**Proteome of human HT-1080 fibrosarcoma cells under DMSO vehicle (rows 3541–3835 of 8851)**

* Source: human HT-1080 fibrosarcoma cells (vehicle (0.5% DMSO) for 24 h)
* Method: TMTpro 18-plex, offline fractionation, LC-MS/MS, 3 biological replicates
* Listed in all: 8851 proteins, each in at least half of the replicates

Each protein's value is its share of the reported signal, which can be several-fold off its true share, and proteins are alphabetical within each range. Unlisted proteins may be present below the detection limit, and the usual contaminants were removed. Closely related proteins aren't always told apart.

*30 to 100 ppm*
ATP-binding cassette sub-family C member 4 (ABCC4) [O15439]; Beta-actin-like protein 2 (ACTBL2) [Q562R1]; Ankyrin repeat domain-containing protein 50 (ANKRD50) [Q9ULJ7]; DNA dC->dU-editing enzyme APOBEC-3C (APOBEC3C) [Q9NRW3]; Serine/threonine-protein kinase A-Raf (ARAF) [P10398]; Isoform of Q5T5U3, Rho GTPase activating protein 21 (ARHGAP21) [A0A805TBS0]; Argininosuccinate lyase (ASL) [P04424]; Tether containing UBX domain for GLUT4 (ASPSCR1) [Q9BZE9]; Autophagy-related protein 16-1 (ATG16L1) [Q676U5]; ATP synthase F(0) complex subunit e, mitochondrial (ATP5ME) [P56385]; Isoform of P18859, ATP synthase-coupling factor 6, mitochondrial (ATP5PF) [A8MUH2]; Cell death regulator Aven (AVEN) [Q9NQS1]; Bleomycin hydrolase (BLMH) [Q13867]; Isoform of Q12982, BCL2 interacting protein 2 (BNIP2) [H7C096]; BRCA1-associated protein (BRAP) [Q7Z569]; BUD13 homolog (BUD13) [Q9BRD0]; Uncharacterized protein C11orf98 (C11orf98) [E9PRG8].
Isoform of Q9HAS0, Chromosome 17 open reading frame 75 (C17orf75) [J9JIC5]; Leydig cell tumor 10 kDa protein homolog (C19orf53) [Q9UNZ5]; Calmodulin-regulated spectrin-associated protein 1 (CAMSAP1) [Q5T5Y3]; Caveolin-2 (CAV2) [P51636]; Isoform of Q5VT25, non-specific serine/threonine protein kinase (CDC42BPA) [A0A0A0MRJ1]; Mitochondrial tRNA methylthiotransferase CDK5RAP1 (CDK5RAP1) [Q96SZ6]; CDK5 regulatory subunit-associated protein 2 (CDK5RAP2) [Q96SN8]; Centromere protein C (CENPC) [Q03188]; CGG triplet repeat-binding protein 1 (CGGBP1) [Q9UFW8]; Isoform of Q9BRQ6, Coiled-coil-helix-coiled-coil-helix domain containing 6 (CHCHD6) [J3QTA6]; Serine/threonine-protein kinase Chk1 (CHEK1) [O14757]; Chromatin target of PRMT1 protein (CHTOP) [Q9Y3Y2]; Isoform of Q96S66, Chloride channel CLIC-like protein 1 (CLCC1) [A0A6Q8PEZ7]; CCR4-NOT transcription complex subunit 7 (CNOT7) [Q9UIV1]; COMM domain-containing protein 7 (COMMD7) [Q86VX2]; Very large A-kinase anchor protein (CRYBG3) [Q68DQ2]; Casein kinase I isoform epsilon (CSNK1E) [P49674].
Isoform of Q96F07, Cytoplasmic FMR1-interacting protein (CYFIP2) [A0A8V8TNU3]; Dynactin subunit 4 (DCTN4) [Q9UJW0]; DnaJ homolog subfamily B member 14 (DNAJB14) [Q8TBM8]; Segment polarity protein dishevelled homolog DVL-2 (DVL2) [O14641]; Transcription factor E2F4 (E2F4) [Q16254]; RNA polymerase II elongation factor ELL (ELL) [P55199]; Histone acetyltransferase p300 (EP300) [Q09472]; Epidermal growth factor receptor kinase substrate 8-like protein 2 (EPS8L2) [Q9H6S3]; GTPase Era, mitochondrial (ERAL1) [O75616]; Isoform of Q96EK7, Constitutive coactivator of peroxisome proliferator-activated receptor gamma (FAM120B) [F5GY05]; Glycosaminoglycan xylosylkinase (FAM20B) [O75063]; Isoform of Q96IG2, F-box and leucine rich repeat protein 20 (FBXL20) [J3KTA1]; Isoform of Q9UKB1, F-box and WD repeat domain containing 11 (FBXW11) [E5RGC1]; FH1/FH2 domain-containing protein 3 (FHOD3) [Q2V2M9]; Isoform of Q96RU3, Formin binding protein 1 (FNBP1) [H0Y7W6]; Formin-binding protein 4 (FNBP4) [Q8N3X1]; mRNA export factor GLE1 (GLE1) [Q53GS7].
General transcription factor IIH subunit 2 (GTF2H2) [Q13888]; Guanylate kinase (GUK1) [Q16774]; Histone H3.2 (H3C15) [Q71DI3]; Hydroxyacylglutathione hydrolase, mitochondrial (HAGH) [Q16775]; High mobility group protein 20A (HMG20A) [Q9NP66]; Hydroxymethylglutaryl-CoA lyase, mitochondrial (HMGCL) [P35914]; Isoamyl acetate-hydrolyzing esterase 1 homolog (IAH1) [Q2TAA2]; Integrator complex subunit 2 (INTS2) [Q9H0H0]; Integrin alpha-4 (ITGA4) [P13612]; Dyslexia-associated protein KIAA0319-like protein (KIAA0319L) [Q8IZA0]; DNA/RNA-binding protein KIN17 (KIN) [O60870]; Trans-3-hydroxy-L-proline dehydratase (L3HYPDH) [Q96EM0]; Lysosomal alpha-mannosidase (MAN2B1) [O00754]; Mitogen-activated protein kinase kinase kinase 20 (MAP3K20) [Q9NYL2]; Mitogen-activated protein kinase 14 (MAPK14) [Q16539]; MAU2 chromatid cohesion factor homolog (MAU2) [Q9Y6X3]; Mediator of RNA polymerase II transcription subunit 22 (MED22) [Q15528].
Isoform of O75586, Mediator of RNA polymerase II transcription subunit 6 (MED6) [A0A087WYL7]; Protein MEMO1 (MEMO1) [Q9Y316]; Menin (MEN1) [O00255]; Alpha-1,3-mannosyl-glycoprotein 2-beta-N-acetylglucosaminyltransferase (MGAT1) [P26572]; Mesoderm induction early response protein 1 (MIER1) [Q8N108]; Corrinoid adenosyltransferase MMAB (MMAB) [Q96EY8]; Large ribosomal subunit protein bL17m (MRPL17) [Q9NRX2]; Large ribosomal subunit protein mL40 (MRPL40) [Q9NQ50]; Small ribosomal subunit protein uS11m (MRPS11) [P82912]; Small ribosomal subunit protein uS12m (MRPS12) [O15235]; Putative uncharacterized protein MYH16 (MYH16) [Q9H6N6]; Isoform of P14649, Myosin light chain 6B (MYL6B) [A0A8Q3SIC5]; NADH dehydrogenase [ubiquinone] 1 alpha subcomplex subunit 7 (NDUFA7) [O95182]; NIF3-like protein 1 (NIF3L1) [Q9GZT8]; Numb-like protein (NUMBL) [Q9Y6R0]; Nucleoporin Nup43 (NUP43) [Q8NFH3]; Origin recognition complex subunit 4 (ORC4) [O43929].
Platelet-activating factor acetylhydrolase IB subunit alpha2 (PAFAH1B2) [P68402]; Protein mono-ADP-ribosyltransferase PARP14 (PARP14) [Q460N5]; Peptide deformylase, mitochondrial (PDF) [Q9HBH1]; Retrotransposon-derived protein PEG10 (PEG10) [Q86TG7]; Peroxisomal membrane protein PEX16 (PEX16) [Q9Y5Y5]; PHD finger protein 23 (PHF23) [Q9BUL5]; Pleckstrin homology-like domain family A member 2 (PHLDA2) [Q53GA4]; Phosphatidylinositol 4-phosphate 3-kinase C2 domain-containing subunit alpha (PIK3C2A) [O00443]; Phosphatidylinositol 4,5-bisphosphate 3-kinase catalytic subunit beta isoform (PIK3CB) [P42338]; Peptidyl-prolyl cis-trans isomerase NIMA-interacting 4 (PIN4) [Q9Y237]; Phosphatidylinositol 5-phosphate 4-kinase type-2 alpha (PIP4K2A) [P48426]; Urokinase plasminogen activator surface receptor (PLAUR) [Q03405]; Protein O-glucosyltransferase 2 (POGLUT2) [Q6UW63]; DNA polymerase subunit gamma-2 (POLG2) [Q9UHN1]; DNA-directed RNA polymerase III subunit RPC3 (POLR3C) [Q9BUI4]; Protein PRRC1 (PRRC1) [Q96M27]; Receptor-type tyrosine-protein phosphatase epsilon (PTPRE) [P23469].
Ras-related protein Rab-8A (RAB8A) [P61006]; Ras-related protein Rab-9A (RAB9A) [P51151]; Retinoblastoma-binding protein 5 (RBBP5) [Q15291]; REST corepressor 1 (RCOR1) [Q9UKL0]; Regulator of G-protein signaling 10 (RGS10) [O43665]; Serine/threonine-protein kinase RIO1 (RIOK1) [Q9BRS2]; Isoform of Q5TBB1, Ribonuclease H2 subunit B (RNASEH2B) [A0A2R8Y7R8]; Ribonuclease T2 (RNASET2) [O00584]; Protein XRP2 (RP2) [O75695]; Arginine/serine-rich coiled-coil protein 2 (RSRC2) [Q7L4I2]; Deoxynucleoside triphosphate triphosphohydrolase SAMHD1 (SAMHD1) [Q9Y3Z3]; Stearoyl-CoA desaturase (SCD) [O00767]; Splicing regulator SDE2 (SDE2) [Q6IQ49]; Histone-lysine N-methyltransferase SETD7 (SETD7) [Q8WTS6]; Sideroflexin-2 (SFXN2) [Q96NB2]; Leucine-rich repeat protein SHOC-2 (SHOC2) [Q9UQ13]; E3 ubiquitin-protein ligase SMURF2 (SMURF2) [Q9HAU4].
Kinetochore protein Spc25 (SPC25) [Q9HBM1]; Spindlin-1 (SPIN1) [Q9Y657]; Serine/threonine-protein kinase 4 (STK4) [Q13043]; Striatin-3 (STRN3) [Q13033]; Polycomb protein SUZ12 (SUZ12) [Q15022]; Transcription elongation factor A protein-like 4 (TCEAL4) [Q96EI5]; Ribosome quality control complex subunit TCF25 (TCF25) [Q9BQ70]; Transmembrane protein 230 (TMEM230) [Q96A57]; Transmembrane protein 70, mitochondrial (TMEM70) [Q9BUB7]; Target of EGR1 protein 1 (TOE1) [Q96GM8]; Toll-interacting protein (TOLLIP) [Q9H0E2]; TOX high mobility group box family member 4 (TOX4) [O94842]; EKC/KEOPS complex subunit TP53RK (TP53RK) [Q96S44]; Thyrotropin-releasing hormone-degrading ectoenzyme (TRHDE) [Q9UKU6]; Tripartite motif-containing protein 16 (TRIM16) [O95361]; Tripartite motif-containing protein 5 (TRIM5) [Q9C035]; Testis-specific Y-encoded-like protein 1 (TSPYL1) [Q9H0U9].
Isoform of Q9H892, Tetratricopeptide repeat domain 12 (TTC12) [J3KR69]; Ubiquitin carboxyl-terminal hydrolase 22 (USP22) [Q9UPT9]; Isoform of Q8N3P4, VPS8 subunit of CORVET complex (VPS8) [C9JJN9]; Zinc finger CCCH domain-containing protein 7B (ZC3H7B) [Q9UGR2]; Zinc finger matrin-type protein 2 (ZMAT2) [Q96NC0]; Zinc finger protein 292 (ZNF292) [O60281]; Zinc finger protein 330 (ZNF330) [Q9Y3S2].

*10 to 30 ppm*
Malonate--CoA ligase ACSF3, mitochondrial (ACSF3) [Q4G176]; Long-chain-fatty-acid--CoA ligase 1 (ACSL1) [P33121]; Actin-related protein 6 (ACTR6) [Q9GZN1]; Acireductone dioxygenase (ADI1) [Q9BV57]; 2-aminoethanethiol dioxygenase (ADO) [Q96SZ5]; AF4/FMR2 family member 4 (AFF4) [Q9UHB7]; RAC-beta serine/threonine-protein kinase (AKT2) [P31751]; Dol-P-Man:Man(5)GlcNAc(2)-PP-Dol alpha-1,3-mannosyltransferase (ALG3) [Q92685]; tRNA endonuclease ANKZF1 (ANKZF1) [Q9H8Y5]; AP-1 complex subunit gamma-like 2 (AP1G2) [O75843]; DCC-interacting protein 13-alpha (APPL1) [Q9UKG1].
Phospholipid-transporting ATPase IF (ATP11B) [Q9Y2G3]; Phospholipid-transporting ATPase IC (ATP8B1) [O43520]; Nuclear nucleic acid-binding protein C1D (C1D) [Q13901]; Programmed cell death 1 ligand 1 (CD274) [Q9NZQ7]; Calcium and integrin-binding protein 1 (CIB1) [Q99828]; Coronin-7 (CORO7) [P57737]; Casein kinase I isoform gamma-3 (CSNK1G3) [Q9Y6M4]; Procathepsin L (CTSL) [P07711]; Dystroglycan 1 (DAG1) [Q14118]; dCTP pyrophosphatase 1 (DCTPP1) [Q9H773]; L-xylulose reductase (DCXR) [Q7Z4W1].
ATP-dependent RNA helicase DDX51 (DDX51) [Q8N8A6]; DENN domain-containing protein 4C (DENND4C) [Q5VZ89]; DNA methyltransferase 1-associated protein 1 (DMAP1) [Q9NPF5]; E3 ubiquitin-protein ligase DTX3L (DTX3L) [Q8TDB6]; Isoform of Q9BZQ6, alpha-1,2-Mannosidase (EDEM3) [A0A8I5KTR7]; Protein FAM177A1 (FAM177A1) [Q8N128]; Fanconi anemia group D2 protein (FANCD2) [Q9BXW9]; F-box/SPRY domain-containing protein 1 (FBXO45) [P0C2W1]; Ferrochelatase, mitochondrial (FECH) [P22830]; Protein fem-1 homolog B (FEM1B) [Q9UK73]; Tyrosine-protein kinase Fer (FER) [P16591].
Peptidyl-prolyl cis-trans isomerase FKBP11 (FKBP11) [Q9NYL4]; Ribitol 5-phosphate transferase FKRP (FKRP) [Q9H9S5]; Gamma-aminobutyric acid receptor-associated protein-like 2 (GABARAPL2) [P60520]; Glycine cleavage system H protein, mitochondrial (GCSH) [P23434]; Gem-associated protein 8 (GEMIN8) [Q9NWZ8]; Vitamin K-dependent gamma-carboxylase (GGCX) [P38435]; Glomulin (GLMN) [Q92990]; Ganglioside GM2 activator (GM2A) [P17900]; Guanine nucleotide-binding protein-like 3-like protein (GNL3L) [Q9NVN8]; N-acetylglucosamine-1-phosphotransferase subunits alpha/beta (GNPTAB) [Q3T906]; Glycerol-3-phosphate dehydrogenase 1-like protein (GPD1L) [Q8N335].
Phospholipid hydroperoxide glutathione peroxidase GPX4 (GPX4) [P36969]; Abasic site processing protein HMCES (HMCES) [Q96FZ2]; Iron-sulfur cluster assembly factor IBA57, mitochondrial (IBA57) [Q5T440]; Inositol polyphosphate 5-phosphatase K (INPP5K) [Q9BT40]; Isoform of Q96SY0, Integrator complex subunit 14 (INTS14) [B4DJL6]; Integrator complex subunit 8 (INTS8) [Q75QN2]; Integrator complex subunit 9 (INTS9) [Q9NV88]; Protein jagunal homolog 1 (JAGN1) [Q8N5M9]; Uncharacterized protein KIAA1143 (KIAA1143) [Q96AT1]; Sickle tail protein homolog (KIAA1217) [Q5T5P2]; Isoform of Q6ZVL6, KIAA1549 like (KIAA1549L) [A0A590UJI0].
Kinesin light chain 4 (KLC4) [Q9NSK0]; EKC/KEOPS complex subunit LAGE3 (LAGE3) [Q14657]; Legumain (LGMN) [Q99538]; Lipase maturation factor 2 (LMF2) [Q9BU23]; Protein LTV1 homolog (LTV1) [Q96GA3]; Protein LZIC (LZIC) [Q8WZA0]; E3 ubiquitin-protein transferase MAEA (MAEA) [Q7L5Y9]; Mitogen-activated protein kinase kinase kinase 4 (MAP3K4) [Q9Y6R4]; E3 ubiquitin-protein ligase MARCHF5 (MARCHF5) [Q9NX47]; Multiple coagulation factor deficiency protein 2 (MCFD2) [Q8NI22]; Induced myeloid leukemia cell differentiation protein Mcl-1 (MCL1) [Q07820].
Isoform of Q9NX70, Mediator of RNA polymerase II transcription subunit 29 (MED29) [B4DUA7]; Mediator of RNA polymerase II transcription subunit 8 (MED8) [Q96G25]; Myocyte-specific enhancer factor 2D (MEF2D) [Q14814]; tRNA N(3)-cytidine methyltransferase METTL2B (METTL2B) [Q6P1Q9]; Isoform of Q9BPX6, Mitochondrial calcium uptake 1 (MICU1) [A0A286YF11]; Isoform of Q6PJG2, Mitotic deacetylase associated SANT domain protein (MIDEAS) [A0A1C7CYX1]; Muskelin (MKLN1) [Q9UL63]; CDK-activating kinase assembly factor MAT1 (MNAT1) [P51948]; Large ribosomal subunit protein mL39 (MRPL39) [Q9NYK5]; Large ribosomal subunit protein mL63 (MRPL57) [Q9BQC6]; Transcription termination factor 4, mitochondrial (MTERF4) [Q7Z6M4].
Methionine synthase reductase (MTRR) [Q9UBK8]; Nucleoporin NDC1 (NDC1) [Q9BTX1]; Nurim (NRM) [Q8IXM6]; Isoform of Q9P121, Neurotrimin (NTM) [B7Z1Z5]; Cytosolic Fe-S cluster assembly factor NUBP1 (NUBP1) [P53384]; NAD-capped RNA hydrolase NUDT12 (NUDT12) [Q9BQG2]; Nucleotide triphosphate diphosphatase NUDT15 (NUDT15) [Q9NV35]; Optineurin (OPTN) [Q96CV9]; tRNA N6-adenosine threonylcarbamoyltransferase (OSGEP) [Q9NPF4]; Protocadherin gamma-C3 (PCDHGC3) [Q9UN70]; PDZ and LIM domain protein 2 (PDLIM2) [Q96JY6].
Mismatch repair endonuclease PMS2 (PMS2) [P54278]; Isoform of P49005, DNA polymerase delta subunit 2 (POLD2) [A0A087WWF6]; DNA polymerase epsilon catalytic subunit A (POLE) [Q07864]; DNA-directed RNA polymerase II subunit RPB3 (POLR2C) [P19387]; DNA-directed RNA polymerase III subunit RPC2 (POLR3B) [Q9NW08]; Protein phosphatase 1 regulatory subunit 21 (PPP1R21) [Q6ZMI0]; Interferon-inducible double-stranded RNA-dependent protein kinase activator A (PRKRA) [O75569]; Pre-mRNA-processing factor 39 (PRPF39) [Q86UA1]; Phosphoribosyl pyrophosphate synthase-associated protein 2 (PRPSAP2) [O60256]; Ras-related protein Rab-22A (RAB22A) [Q9UL26]; Ras-related protein Rab-27A (RAB27A) [P51159].
Retinoic acid-induced protein 1 (RAI1) [Q7Z5J4]; RNA binding motif protein, X-linked-like-1 (RBMXL1) [Q96E39]; E3 ubiquitin-protein ligase RNF169 (RNF169) [Q8NCN4]; Ribulose-phosphate 3-epimerase (RPE) [Q96AT9]; Ribonuclease P protein subunit p14 (RPP14) [O95059]; Ribosomal RNA processing protein 36 homolog (RRP36) [Q96EU6]; Protein Smaug homolog 2 (SAMD4B) [Q5PRF9]; Secernin-3 (SCRN3) [Q0VDG4]; Sentrin-specific protease 3 (SENP3) [Q9H4L4]; Serine incorporator 1 (SERINC1) [Q9NRX5]; Probable helicase senataxin (SETX) [Q7Z333].
Sphingosine-1-phosphate phosphatase 1 (SGPP1) [Q9BX95]; Isoform of Q9NR46, SH3 domain containing GRB2 like, endophilin B2 (SH3GLB2) [B7ZC38]; Sharpin (SHARPIN) [Q9H0F6]; NAD-dependent protein deacetylase sirtuin-1 (SIRT1) [Q96EB6]; Sulfate transporter (SLC26A2) [P50443]; Proton-coupled zinc antiporter SLC30A9, mitochondrial (SLC30A9) [Q6PML9]; Isoform of Q8WWI5, Choline transporter-like protein (SLC44A1) [A0A8V8TN34]; Sodium-dependent neutral amino acid transporter B(0)AT2 (SLC6A15) [Q9H2J7]; Mothers against decapentaplegic homolog 5 (SMAD5) [Q99717]; Stromal membrane-associated protein 1 (SMAP1) [Q8IYB5]; Sorting nexin-8 (SNX8) [Q9Y5X2].
Transcription factor SOX-9 (SOX9) [P48436]; Sperm-associated antigen 7 (SPAG7) [O75391]; Isoform of Q8TCT8, Signal peptide peptidase like 2A (SPPL2A) [H0YNA2]; SPRY domain-containing protein 7 (SPRYD7) [Q5W111]; Syntaxin-6 (STX6) [O43752]; Syntaxin-7 (STX7) [O15400]; Surfeit locus protein 1 (SURF1) [Q15526]; Surfeit locus protein 4 (SURF4) [O15260]; Synaptopodin (SYNPO) [Q8N3V7]; Threonine--tRNA ligase, mitochondrial (TARS2) [Q9BW92]; Threonine synthase-like 1 (THNSL1) [Q8IYQ7].
Mitochondrial import inner membrane translocase subunit Tim9 (TIMM9) [Q9Y5J7]; Transmembrane protein 131 (TMEM131) [Q92545]; TOM1-like protein 2 (TOM1L2) [Q6ZVM7]; Torsin-3A (TOR3A) [Q9H497]; Three-prime repair exonuclease 1 (TREX1) [Q9NSU2]; E3 ubiquitin-protein ligase TRIM38 (TRIM38) [O00635]; tRNA:m(4)X modification enzyme TRM13 homolog (TRMT13) [Q9NUP7]; Tetraspanin-6 (TSPAN6) [O43657]; U5 small nuclear ribonucleoprotein TSSC4 (TSSC4) [Q9Y5U2]; Isoform of Q96AE7, Tetratricopeptide repeat domain 17 (TTC17) [A0A994J3X0]; Gamma-tubulin complex component 4 (TUBGCP4) [Q9UGJ1].
Golgi apparatus membrane protein TVP23 homolog C (TVP23C) [Q96ET8]; Isoform of P62987, Ubiquitin-60S ribosomal protein L40 (UBA52) [M0R2S1]; Isoform of P49459, Ubiquitin conjugating enzyme E2 A (UBE2A) [A0A8Q3SIL6]; Vacuolar ATPase assembly integral membrane protein VMA21 (VMA21) [Q3ZAQ7]; Vacuole membrane protein 1 (VMP1) [Q96GC9]; Vacuolar protein sorting-associated protein 26B (VPS26B) [Q4G0F5]; Isoform of O76024, Wolframin ER transmembrane glycoprotein (WFS1) [A0A669KAX3]; Xaa-Pro aminopeptidase 3 (XPNPEP3) [Q9NQH7]; Zinc finger protein 24 (ZNF24) [P17028].